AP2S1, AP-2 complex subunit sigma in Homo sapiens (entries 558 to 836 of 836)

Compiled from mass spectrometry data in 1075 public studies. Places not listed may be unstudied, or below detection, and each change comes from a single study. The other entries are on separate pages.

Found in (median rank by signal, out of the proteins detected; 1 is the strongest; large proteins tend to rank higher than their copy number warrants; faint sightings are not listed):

AML cells: rank 3000 of 5800 (4 studies, 2000 to 3300)
iPSC-derived neural cells: rank 3600 of 8300 (1 study)
Caco-2 cells: rank 2800 of 5200 (5 studies, 1900 to 3600)
HGEK-16 gingival keratinocytes (Homo sapiens with Aggregatibacter aphrophilus): rank 2300 of 3300 (1 study)
cortical organoids: rank 2800 of 4900 (3 studies, 2400 to 3000)
PEER cells: rank 2300 of 3400 (1 study)
OVCAR-8 cells: rank 3100 of 6000 (3 studies, 1100 to 3500)
MOLT-16 cells: rank 2300 of 3400 (1 study)
Tig120 fibroblasts: rank 2300 of 3500 (1 study)
P12-ICHIKAWA cells: rank 2300 of 3300 (1 study)
HEL cells: rank 3000 of 5500 (1 study)
HPAC cells: rank 3200 of 6100 (1 study)
CCRF-CEM cells: rank 2400 of 3600 (1 study)
intestinal epithelial cell monolayers: rank 3000 of 5500 (1 study)
A549 cells (Homo sapiens with Human adenovirus C serotype 5): rank 3100 of 5600 (1 study)
ACHN cells: rank 2400 of 3400 (1 study)
Ewing sarcoma xenograft tumors (Homo sapiens with Mus musculus): rank 3100 of 5600 (1 study)
MCF7 and T47D cells: rank 3500 of 7400 (1 study)
SeAx cells: rank 2400 of 3500 (1 study)
pericytes (Homo sapiens with Human immunodeficiency virus 1 with Severe acute respiratory syndrome coronavirus 2): rank 3300 of 6500 (1 study)
MEL202 R625G-DEG cells: rank 3600 of 7900 (1 study)
ME-1 cells: rank 3100 of 5800 (1 study)
embryoid bodies: rank 3500 of 7200 (1 study)
1321N1 cells: rank 4300 of 11000 (1 study)
SCaBER cells: rank 3000 of 5400 (1 study)
CD34+ bone marrow cells: rank 2600 of 4100 (1 study)
RS4;11 cells: rank 3200 of 5800 (1 study)
NALM-6 cells: rank 3700 of 8100 (1 study)
THP-1 cells (Homo sapiens with Semliki Forest virus): rank 2900 of 4900 (1 study)
skin-derived mast cells: rank 2700 of 4100 (1 study)
fibroblasts (Homo sapiens with Murine respirovirus): rank 3600 of 7300 (1 study)
SKM-1 cells: rank 3300 of 6000 (1 study)
AMO-1 cells: rank 3100 of 5300 (1 study)
WaGa cells (Homo sapiens with Merkel cell polyomavirus): rank 2700 of 4200 (1 study)
mammary epithelial and breast cancer cell lines: rank 2800 of 4300 (1 study)
pericytes (Homo sapiens with Severe acute respiratory syndrome coronavirus 2): rank 3400 of 6500 (1 study)
A1847 cells: rank 2800 of 4400 (1 study)
bronchial epithelial cells: rank 3100 of 5500 (1 study)
SNU-C5 cells (Homo sapiens with Escherichia coli): rank 4100 of 9100 (1 study)
D283 Med cells: rank 4200 of 9600 (1 study)
HepAD38 cells: rank 2800 of 4400 (1 study)
Caco-2 cells (Homo sapiens with Severe acute respiratory syndrome coronavirus 2): rank 3100 of 5200 (3 studies, 2300 to 3300)
SNU-C5 cells: rank 3800 of 8000 (1 study)
bronchial epithelial cells (Homo sapiens with Severe acute respiratory syndrome coronavirus 2): rank 3100 of 5400 (1 study)
PL-21 cells: rank 3300 of 5700 (1 study)
urothelial tumoroids: rank 2700 of 3800 (1 study)
Panc 10.05 cells: rank 3200 of 5500 (1 study)
bronchial epithelial cells (Homo sapiens with Severe acute respiratory syndrome-related coronavirus): rank 3200 of 5400 (1 study)
endothelial cells: rank 2900 of 4300 (1 study)
cholangiocytes: rank 3800 of 7500 (1 study)
HL-60 cells: rank 3300 of 5700 (3 studies, 1000 to 3400)
N/TERT keratinocytes: rank 3000 of 4700 (1 study)
SIG-M5 cells: rank 3400 of 5800 (1 study)
kidney tubulointerstitium: rank 3700 of 6800 (1 study)
KYSE-270 cells: rank 4000 of 8300 (1 study)
granulosa cells: rank 3000 of 4600 (3 studies, 2200 to 3100)
liver spheroids: rank 3400 of 5900 (1 study)
HUVEC-CS cells: rank 3400 of 5900 (1 study)
GSC456 glioblastoma stem cells: rank 3700 of 7000 (1 study)
RKO cells: rank 3800 of 7000 (5 studies, 820 to 3800)
HBEC3-KT cells: rank 3100 of 4600 (1 study)
aortic smooth muscle cells: rank 3300 of 5300 (1 study)
ovarian clear cell carcinoma cells: rank 3600 of 6100 (1 study)
JeKo-1 cells: rank 3400 of 5500 (1 study)
NIH:OVCAR-3 cells: rank 3200 of 4900 (1 study)
SK-N-SH cells (Homo sapiens with Severe acute respiratory syndrome coronavirus 2): rank 3100 of 4600 (1 study)
A549 cells (Homo sapiens with Influenza B virus): rank 3400 of 5300 (1 study)
SK-N-BE(2) cells (Homo sapiens with Human alphaherpesvirus 3): rank 3400 of 5600 (1 study)
HCCLM3 cells: rank 3500 of 5800 (1 study)
RCC4 cells: rank 3700 of 6300 (1 study)
tumor: rank 3700 of 6200 (1 study)
MD55A3 cells: rank 4200 of 7700 (1 study)
right atrium: rank 3400 of 5200 (1 study)
fibroblasts (Homo sapiens with Human betaherpesvirus 5): rank 4000 of 6900 (1 study)
pleura: rank 3600 of 5500 (1 study)
low-grade serous ovarian carcinoma cell lines: rank 3600 of 5500 (1 study)
KBM-7 cells: rank 4300 of 7500 (1 study)
MOLT-4 cells: rank 3900 of 6100 (1 study)
OECM-1 cells: rank 4100 of 6700 (1 study)
SKOV3-IP1 cells: rank 4000 of 6300 (1 study)
Huh7 cells (Homo sapiens with SARS coronavirus): rank 4200 of 6500 (1 study)
PLB-985 cells: rank 4000 of 5900 (1 study)
mammary xenograft tumor (Homo sapiens with Mus musculus): rank 4700 of 8100 (1 study)
CD34+ hematopoietic stem/progenitor cells: rank 4400 of 7000 (1 study)
GP2d cells: rank 4100 of 6200 (1 study)
DKFZ-BT66 cells: rank 4000 of 5700 (1 study)
NCI-H1568 cells: rank 4500 of 7200 (1 study)
EBC-1 cells: rank 4500 of 7100 (1 study)
renal proximal tubular epithelial cells (Homo sapiens with BK polyomavirus): rank 4900 of 7500 (1 study)
Flp-In T-REx 293 cells: rank 5200 of 8300 (1 study)
renal proximal tubular epithelial cells: rank 5000 of 7500 (1 study)

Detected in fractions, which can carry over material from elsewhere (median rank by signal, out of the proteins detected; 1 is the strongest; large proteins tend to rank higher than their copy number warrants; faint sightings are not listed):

A549 cells, early endosomes (Homo sapiens with Influenza A virus): rank 57 of 7400 (1 study)
ARPE-19 cells, early endosomes: rank 120 of 2600 (1 study)
foreskin fibroblasts, nucleus: rank 200 of 4500 (1 study)
A549 cells, late endosomes (Homo sapiens with Influenza A virus): rank 290 of 7200 (1 study)
fetal cortex cerebroids, insoluble extracellular matrix fraction: rank 200 of 2500 (1 study)
IMR-90 cells, insoluble fraction: rank 360 of 7300 (1 study)
BEAS-2B cells, nucleus: rank 260 of 3600 (1 study)
K562 cells, mitochondria insoluble fraction: rank 240 of 2700 (1 study)
C91/PL cells, virions (Homo sapiens with Human T-lymphotropic virus 1): rank 220 of 2100 (1 study)
brain white matter, myelin: rank 380 of 4600 (1 study)
RT4 cells, amyloid fraction: rank 220 of 1300 (1 study)
MCF7 cells, extracellular vesicles: rank 320 of 2600 (1 study)
HT-1197 cells, amyloid fraction: rank 250 of 1500 (1 study)
angular gyrus, Sarkosyl-soluble fraction: rank 420 of 4000 (1 study)
SK-OV-3 cells, extracellular vesicles: rank 250 of 1200 (1 study)
SK-N-BE(2)-C cells, plasma membrane: rank 550 of 4900 (1 study)
foreskin fibroblasts, cytoplasm: rank 620 of 5900 (1 study)
K562 cells, lysosomes: rank 520 of 3700 (1 study)
BEAS-2B cells, cytoplasm: rank 540 of 3800 (1 study)
glioblastoma cells, mitochondria-associated membranes: rank 780 of 7500 (1 study)
HEK293F cells, nucleus: rank 650 of 5100 (1 study)
engineered vascular tissue, ECM-enriched extract (guanidine): rank 820 of 7800 (1 study)
brain, extracellular vesicles: rank 470 of 2400 (2 studies, 380 to 570)
ASC52telo cells, extracellular vesicles: rank 600 of 3700 (1 study)
HEK293F cells, cytoplasm: rank 770 of 5700 (1 study)
fibroblasts, mitochondria-enriched membranes: rank 570 of 3100 (1 study)
lung, soluble fraction: rank 490 of 2300 (1 study)
vascular smooth muscle cells, extracellular vesicles: rank 670 of 3900 (1 study)
T128 cells, cell surface: rank 570 of 2800 (1 study)
lung, extracellular vesicles: rank 490 of 1800 (1 study)
cerebral cortex, synaptoneurosomes: rank 870 of 5400 (1 study)
amniotic fluid, extracellular vesicles: rank 760 of 4100 (2 studies, 650 to 880)
cerebral cortex, microvessels: rank 950 of 6100 (1 study)
engineered vascular tissue, soluble extract: rank 1100 of 8100 (1 study)
HIPEC cells, extracellular vesicles: rank 610 of 2200 (1 study)
neuroblastoma xenograft, plasma membrane: rank 850 of 4300 (1 study)
white matter, extracellular vesicles: rank 770 of 3500 (1 study)
ARPE-19 cells, late endosomes: rank 650 of 2400 (1 study)
HEK293F cells, microsomes: rank 800 of 3500 (1 study)
frontal cortex, sarkosyl-insoluble fraction: rank 630 of 2100 (1 study)
U2OS cells, nucleus: rank 760 of 3100 (1 study)
BLaER1 cells, chromatin: rank 970 of 4800 (1 study)
HIPEC cells, extracellular vesicles (Homo sapiens with Human betaherpesvirus 5): rank 680 of 2300 (1 study)
IMR-5 cells, plasma membrane: rank 970 of 4500 (1 study)
hippocampus, RIPA buffer extract: rank 940 of 4200 (1 study)
U2OS cells, mitochondrial membranes: rank 910 of 3600 (1 study)
brain microvascular endothelial cells, extracellular vesicles: rank 820 of 2900 (1 study)
angular gyrus, sarkosyl-insoluble fraction: rank 980 of 4000 (1 study)
NCCIT cells, membranes: rank 900 of 3400 (1 study)
HEK293 cells, mitochondria: rank 1200 of 5600 (2 studies)
LAPC-4 cells, extracellular vesicles: rank 1200 of 5600 (1 study)
fibroblasts, organelles: rank 1400 of 6700 (1 study)
K562 cells, lysosomal insoluble fraction: rank 1000 of 3600 (1 study)
fibroblasts, organelles (Homo sapiens with Murine respirovirus): rank 1400 of 6700 (1 study)
IMR-90 cells, soluble fraction: rank 1500 of 7100 (1 study)
liver, microsomes: rank 1100 of 3800 (1 study)
HEK293 cells, nucleoplasm: rank 1100 of 4000 (1 study)
SW480 cells, culture medium: rank 1300 of 5100 (1 study)
MDA-MB-231 cells, cytosol: rank 1200 of 4200 (1 study)
SH-SY5Y cells, plasma membrane: rank 1300 of 4600 (1 study)
NB-EBC1 cells, plasma membrane: rank 1400 of 5000 (1 study)
iPSC-derived cardiac fibroblast matrix, decellularized extracellular matrix: rank 1600 of 5700 (1 study)
fibroblasts, nucleus (Homo sapiens with Murine respirovirus): rank 1900 of 6600 (1 study)

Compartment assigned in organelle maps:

plasma membrane: MRC-5 cells, HFFF2 cells, fibroblasts, HEK293 cells, SGBS preadipocytes, iNeurons

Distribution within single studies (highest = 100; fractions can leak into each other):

thyroid cancer cells 100, pleura cancer cell lines 91, biliary tract cancer cell lines 80, central nervous system cancer cell lines 69, down to haematopoietic and lymphoid cancer cell lines 32
BT-20 cells 100, HCC1419 cells 75, HCC1143 cells 75, T47D cells 68, down to SUM149PT cells 55
foreskin fibroblasts 100, embryoid bodies 43, induced pluripotent stem cells 43
foreskin fibroblasts 100, embryoid bodies 55, embryonic stem cells 44
Mono-Mac-6 cells 100, KG-1a cells 97, SET-2 cells 91, MM6 cells 88, down to PLB-985 cells 27
RPMI-7951 cells 100, G-361 cells 58, SK-MEL-3 cells 53, SK-MEL-1 cells 45, down to A375 cells 40
COR-L24 cells 100, TT cells 62, SU.86.86 cells 51, KYSE-270 cells 33
fractions of trophectoderm stem cells: extracellular vesicles 100, nanovesicles 48, whole 27
pelvis 100, skull 49, vertebra 38
stromal vascular fraction 100, white adipose tissue 44, adipocytes 19
SNU-182 cells 100, SNU-387 cells 77, HLF cells 69, PLC/PRF/5 cells 69, down to HLE cells 42
SW1990 cells 100, AsPC-1 cells 76, MIA PaCa-2 cells 55, HPAC cells 48, down to PANC-1 cells 30
SNU-182 cells 100, SNU-387 cells 78, PLC/PRF/5 cells 69, HLF cells 69, down to HLE cells 42
SK-OV-3 cells 100, KURAMOCHI cells 80, IGROV1 cells 80, OVSAHO cells 60, down to NIH:OVCAR-3 cells 43
bone marrow reticulocytes 100, reticulocytes 38, red blood cells 5
fractions of MDA-MB-231 cells: motile vesicles 100, blebbisomes 74, large extracellular vesicles 66, small extracellular vesicles 27

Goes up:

human bone marrow reticulocytes vs human circulating reticulocytes isolated from peripheral blood | bone marrow (immature) reticulocytes vs circulating reticulocytes | 2.5x (n=4)
human cerebral organoids derived from stem cells | day 70 vs day 0 of differentiation | 1.5x (n=4)
human cerebral organoids derived from stem cells | day 120 vs day 0 of differentiation | 1.6x (n=4)
10-week cortical organoids differentiated from human induced pluripotent stem cells vs human induced pluripotent stem cells (UCLiOO017-A-1 line) | cortical organoids (IDMA medium) vs undifferentiated iPSCs | 3.5x (n=3)
10-week cortical organoids differentiated from human induced pluripotent stem cells vs human induced pluripotent stem cells (UCLiOO017-A-1 line) | cortical organoids (BrainPhys medium) vs undifferentiated iPSCs | 3x (n=3)
human neural stem cells differentiated in culture for 14 days vs human neural stem cells in culture | 14 days of differentiation (PBS) vs undifferentiated | 1.7x (n=3)
human neocortex-derived neuroepithelial stem cell cultures | 60 days of differentiation vs undifferentiated stem cells | 1.6x (n=3)
human neocortex-derived neuroepithelial stem cell cultures | 90 days of differentiation vs undifferentiated stem cells | 1.6x (n=3)
human neocortex-derived neuroepithelial stem cell cultures | 120 days of differentiation vs undifferentiated stem cells | 2.2x (n=2)
patient-derived GNS166 glioma stem cells cultured as adherent neural stem cell cultures | 5 µM FRB44 vs untreated | 2.3x (n=4)
patient-derived GNS166 glioma stem cells cultured as adherent neural stem cell cultures | 5 µM FRB56 vs untreated | 2.1x (n=4)
human HCC827 lung adenocarcinoma cells | gefitinib-resistant HCC827/GR vs parental HCC827 | 1.5x (n=3)
crude chromatin fraction of human HEK293 cells | heat shock vs control | 1.7x (n=3)
crude chromatin fraction of human HEK293 cells | heat shock followed by recovery vs control | 1.9x (n=3)
extracellular vesicles from human HEK-293T cells | TSPAN3 overexpression vs CD63 overexpression | 1.9x (n=3)
human HEK293T cells | MG132 vs DMSO in cysteine-free medium | 4.1x (n=4)
human induced pluripotent stem cells undergoing hepatogenic differentiation | day 12 of hepatogenic differentiation vs day 0 undifferentiated | 1.9x (n=4)
hepatic progenitor cells (day 9 of differentiation) derived from human embryonic stem cells | HNF4A SUMO consensus motif mutant (K365R, D367A) vs wild type, at day 9 | 1.7x (n=4)
human HT-1080 fibrosarcoma cells | elesclomol with CuCl2 vs vehicle (DMSO) | 1.3x (n=3)
proliferative early-passage human IMR90 lung fibroblasts | Inflachromene (5 days) vs untreated | 1.8x (n=3)
proliferative early-passage human IMR90 lung fibroblasts | hydrogen peroxide (2 h, lysed 24 h later) vs untreated | 1.5x (n=3)
induced hepatocytes differentiated from human iPSCs in culture vs human induced pluripotent stem cells | induced hepatocytes vs iPSCs, both control | 1.7x (n=5)
H9 human embryonic stem cells differentiating into induced neurons by NGN2 induction | day 6 vs day 0 of neuronal differentiation | 1.3x (n=2)
H9 human embryonic stem cells differentiating into induced neurons by NGN2 induction | day 10 vs day 0 of neuronal differentiation | 1.4x (n=2)
H9 human embryonic stem cells differentiating into induced neurons by NGN2 induction | day 12 vs day 0 of neuronal differentiation | 1.6x (n=2)
human iPSC-derived NGN2-induced glial-free excitatory neurons (igNeurons) differentiated from iPSCs | 9 days of differentiation vs undifferentiated iPSCs | 2.1x (n=3)
human iPSC-derived NGN2-induced glial-free excitatory neurons (igNeurons) differentiated from iPSCs | day 40 neurons vs undifferentiated iPSCs | 2.4x (n=3)
human iPSC-derived cells carrying doxycycline-inducible NGN2, cultured feeder-free | day 14 of neuronal induction vs undifferentiated iPSCs | 1.6x (n=3)
human iPSC-derived endothelial cells vs human induced pluripotent stem cells | iPSC-derived endothelial cells (day 21) vs undifferentiated iPSCs | 1.8x (n=3)
human induced pluripotent stem cells differentiated into keratinocytes in culture | day 17 of differentiation vs day 0 | 1.6x (n=5)
human KOLF2.1J iPSCs differentiated into neurons in culture | day 10 of neuronal differentiation vs undifferentiated iPSCs | 2.1x (n=5)
human KOLF2.1J iPSCs differentiated into neurons in culture | day 14 of neuronal differentiation vs undifferentiated iPSCs | 2.8x (n=5)
human KOLF2.1J iPSCs differentiated into neurons in culture | day 21 of neuronal differentiation vs undifferentiated iPSCs | 3x (n=5)
human KOLF2.1J iPSCs differentiated into neurons in culture | day 28 of neuronal differentiation vs undifferentiated iPSCs | 3.1x (n=5)
human NGN3-inducible iPSC-derived neurons (NGN3m line) differentiated in culture | day 5 vs day 0 of doxycycline-induced NGN3 differentiation | 1.7x (n=3)
human Ff-I01 iPSCs differentiated into hepatocyte-like cells in 2D culture | day 13 of differentiation vs day 0 iPSCs | 1.7x (n=3)
human Ff-I01 iPSCs differentiated into hepatocyte-like cells in 2D culture | day 17 of differentiation vs day 0 iPSCs | 2.6x (n=2)
human Ff-I01 iPSCs differentiated into hepatocyte-like cells in 2D culture | day 21 of differentiation vs day 0 iPSCs | 2.1x (n=3)
human jejunal enteroids derived from adult stem cells | apical-out suspension culture vs Matrigel culture, both in differentiation medium for 6 days | 1.7x (n=4)
human LUHMES cells differentiated towards neurons in culture | day 15 of differentiation vs day 0, wild type | 2.7x (n=3)
human MDA-MB-231 breast cancer cells | palbociclib (7 days) vs DMSO, in serum-containing medium | 1.7x (n=2)
human MDA-MB-231 breast cancer cells | palbociclib (7 days) vs DMSO, serum-free medium for the last 24 h | 1.5x (n=3)
WHO grade I meningioma tumour tissue from patients | formalin-fixed paraffin-embedded vs fresh frozen preservation | 2.2x (n=8)
formalin-fixed paraffin-embedded pancreas tissue from people | pancreatic ductal adenocarcinoma vs normal | 1.6x (n=9)
human PC3 prostate cancer cells vs human RWPE-1 benign prostate epithelial cells | PC3 prostate cancer cells vs benign RWPE-1 cells, both in MEM | 1.5x (n=3)
human ReNcell neural stem cells differentiated into neurons | day 8 vs day 0 of neuronal induction, 3D culture | 1.8x (n=2)
human ReNcell neural stem cells differentiated into neurons | day 18 vs day 0 of neuronal induction, 3D culture | 2.1x (n=2)
human RPE1 cells arrested in G1 with palbociclib | palbociclib 6 days vs 2 days | 1.3x (n=3)
human RPE1 cells arrested in G1 with palbociclib | palbociclib alone (enlarged) vs palbociclib plus Torin1 for 6 days | 1.4x (n=3)
full-thickness skin biopsies from leg wounds of healthy older adults | 7 days after wounding vs 1 day after wounding | 1.3x (n=14)
PMA-differentiated human THP-1 macrophages vs human THP-1 cells | PMA-differentiated M0 macrophages vs undifferentiated THP-1 monocytes | 1.6x (n=3)
human U-2 OS osteosarcoma cells | IFN-γ (24 h) vs untreated control at 24 h | 2.1x (n=3)

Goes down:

human A375 melanoma cells | vemurafenib (24 h) vs untreated | 1.9x (n=3)
primary human brain astrocytes cultured from healthy cortical tissue | SARS-CoV-2 infection vs mock | 1.6x (n=3)
primary human brain astrocytes cultured from healthy cortical tissue | HIV-1 and SARS-CoV-2 co-infection vs mock | 1.4x (n=3)
conditioned medium of human DiFi colorectal cancer cells | 3D bioreactor vs 2D plate culture, exomeres | quantified only in Exomere 2D (n=3)
human HEK293 Flp-In T-REx cells | ATP5MG-tFT expression vs no fusion protein | quantified only in no fusion (n=4)
lysosomes isolated by Lyso-IP from human K562 CRISPRi cells (total lysosomal extract) | ATP6V1E1 knockdown vs non-targeting control | 1.8x (n=3)
in vitro polarized macrophages derived from blood monocytes of healthy donors | M1 polarization (LPS + IFN-gamma) vs M2 polarization (IL-4 + IL-13) | 2.4x (n=3)
monocyte-derived myeloid cells from healthy human blood donors | CAF-induced MDSC vs immature dendritic cells | 2x (n=3)
human erythrocytes isolated from peripheral blood vs human circulating reticulocytes isolated from peripheral blood | erythrocytes vs circulating reticulocytes | 5x (n=4)
human SH-SY5Y neuroblastoma cells | differentiated vs undifferentiated, wild type | 1.7x (n=3)
human SW620 colorectal adenocarcinoma cells vs human SW480 colorectal adenocarcinoma cells | SW620 vs SW480 cells | 1.5x (n=3)
human U937 promonocytic cells | DON vs untreated | 1.3x (n=3)

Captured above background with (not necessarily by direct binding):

anti-HA pull-downs from human A375 melanoma cells | HA-EDEM2 pull-down vs empty vector pull-down | 6.1x (n=3)
anti-HA pull-downs from human A549 cells expressing HA-tagged viral proteins | HA-SARS-CoV ORF9b pull-down vs control pull-down | 10x (n=4)
streptavidin pull-downs of BN2-labeled proteins from human cells with doxycycline-inducible APEX2-ILK | APEX2-ILK induced vs not induced | 2.1x (n=3)
anti-EZH1 pull-downs from human fibroblasts vs anti-IgG pull-downs from human fibroblasts | EZH1 pull-down vs IgG control, quiescent cells | quantified only in Quiescent EZH1 (n=3)
BioID streptavidin pull-downs of BirA*-GR from human Flp-In T-REx 293 cells vs streptavidin pull-downs of BirA* control from human Flp-In T-REx 293 cells | BirA*-GR pull-down vs BirA* alone, both vehicle-treated | quantified only in GR vehicle (n=2)
tagged-bait pull-downs from human Flp-In T-REx 293 cells | ADAR1 p110 wild-type bait vs GFP control bait, interferon treated | quantified only in p110 WT IFN (n=3)
tagged-bait pull-downs from human Flp-In T-REx 293 cells | ADAR1 p150 wild-type bait vs GFP control bait, interferon treated | quantified only in p150 WT IFN (n=3)
anti-HA pull-downs from human HEK293 cells | P44L HA-N-MYC pull-down vs control pull-down | 2.1x (n=2)
streptavidin pull-downs of probe-labeled proteins from HEK293 cell lysate | 10 µM P2:9 probe vs DMSO without probe | 2.1x (n=4, technical repeats)
StrepTactin pull-downs from doxycycline-induced human HEK 293 cells overexpressing a Strep-HA-tagged bait | SLC4A4 pull-down vs GFP alone | quantified only in SLC4A4 (n=2)
streptavidin pull-downs from human HEK293T cells transiently expressing BirA* fusion proteins | BirA*-PHF21A pull-down vs BirA*-NLS | quantified only in PHF21A bait (n=3)
Strep-Tactin pull-downs from human HEK293T cell lysate | ubiquitin pull-down vs empty beads | 5.7x (n=3)
NME1 pull-downs from human HEK293T cell lysate | oligo-pS94-NME1 bait vs pS94-NME1 bait | quantified only in oligo-pS94-NME1 (n=4, technical repeats)
anti-AAK1 immunoprecipitates from human hTERT RPE1 cells | anti-AAK1 IP from wild-type vs AAK1 knockout cells | 27x (n=4)
immunoprecipitates from human induced pluripotent stem cells | anti-G9a pull-down vs control IgG pull-down | quantified only in G9a IP (n=3, technical repeats)
streptavidin pull-downs with biotinylated monobodies from human K562 cell lysate | AS25 monobody pull-down vs HA4 Y87A control monobody pull-down | quantified only in AS25 (n=3)
anti-MFN2 immunoprecipitations from human MShef11 embryonic stem cells vs anti-IgG control immunoprecipitations from human MShef11 embryonic stem cells | MFN2 pull-down vs IgG control pull-down, in wild-type cells | 2.2x (n=3)
anti-IgG, anti-CXXC1 and anti-SETD1 immunoprecipitations from human multiple myeloma cells | CXXC1 pull-down vs IgG control | quantified only in CXXC1 IP (n=4)
immunoprecipitates from human U2OS cells | MCL1 pull-down vs control IgG, in control siRNA cells | 3.8x (n=3)
immunoprecipitates from human U2OS cells | MCL1 pull-down vs control IgG, in HUWE1 siRNA cells | 7.5x (n=3)
streptavidin pull-downs of biotinylated proteins from human U87-MG cells expressing doxycycline-induced MX2 constructs with TurboID | MX2-TurboID fusion vs TurboID released from MX2 (T2A control), no interferon | 2.2x (n=4)
streptavidin pull-downs of biotinylated proteins from human U87-MG cells expressing doxycycline-induced MX2 constructs with TurboID | MX2-TurboID fusion vs TurboID released from MX2 (T2A control), both infected with HSV-1 | 2.4x (n=4)

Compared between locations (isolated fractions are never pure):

Homo sapiens | embryonal carcinoma cells vs foreskin fibroblasts | quantified only in Fibroblasts (n=3)
Homo sapiens A549 cells | late vs early endosomes, infected without amphotericin B | 2.5x lower (n=3)
Homo sapiens | primary adipocytes vs stromal vascular fraction | 5.2x lower (n=7)
archival FFPE triple-negative breast cancer tissue, laser-microdissected cellular neighborhoods | immune-enriched vs tumor-enriched cellular neighborhood | 2x higher (n=4)
conditioned medium of human DiFi colorectal cancer cells | exomeres vs extracellular vesicle pellet, 3D culture | quantified only in EV pellet 3D (n=3)
conditioned medium of human DiFi colorectal cancer cells | supermeres vs extracellular vesicle pellet, 3D culture | quantified only in EV pellet 3D (n=3)
Homo sapiens | fibroblasts vs iPSCs | 2.4x higher (n=3)
Homo sapiens | foreskin fibroblasts vs H9 embryonic stem cells | 1.6x higher (n=3)
Homo sapiens | foreskin fibroblasts vs HS980 embryonic stem cells | 2.3x higher (n=3)
Homo sapiens foreskin fibroblasts | nuclear vs cytoplasmic fraction, mock-infected | 4.2x higher (n=3)
Homo sapiens | tumor cell regions vs cancer-associated fibroblast regions | 1.6x lower (n=3)
Homo sapiens | immortalized HCMEC/D3 cells vs primary HBMVEC | 1.9x lower (n=3)
Homo sapiens | HUVECs vs iPSCs | 1.6x higher (n=3)
Homo sapiens | KURAMOCHI vs NIHOVCAR3 cells | 1.9x higher (n=6)
extracellular vesicles from human MDA-MB-231 breast cancer cells | MoVes vs small EVs | 3.9x higher (n=3)
Homo sapiens | PC3 vs 22RV1 cells, both vehicle controls in full medium | 5.8x higher (n=2)
Homo sapiens | SCC-25 cells vs HSC-6 cells | 2x higher (n=3)
Homo sapiens | skull vs pelvis | 2.1x lower (n=15)
Homo sapiens trophectoderm stem cells | extracellular vesicles vs whole cell lysate | 3.8x higher (n=6)
Homo sapiens | whole adipose tissue vs stromal vascular fraction | 2.2x lower (n=7)
laser-microdissected formalin-fixed post-mortem human brain tissue | white matter vs cortex in control brain | 2.1x lower (n=3)

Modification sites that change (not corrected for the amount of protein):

K133 ubiquitination (GlyGly-Lys) (P53680): human A549-ACE2 cells | SARS-CoV-2 infection (24 h) vs mock | 2.7x lower (n=4)